## FA 24:0;(2OH)

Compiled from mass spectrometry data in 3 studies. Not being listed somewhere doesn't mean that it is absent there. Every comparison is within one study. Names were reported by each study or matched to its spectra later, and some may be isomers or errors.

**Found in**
- whole body (Haemonchus contortus): 1 study
- latex (Hevea brasiliensis): 1 study
- latex (Hevea guianensis): 1 study
- latex (Hevea pauciflora): 1 study
- latex (Hevea spruceana): 1 study
- intestinal lumen (Homo sapiens): 1 study
- stool (Homo sapiens): 1 study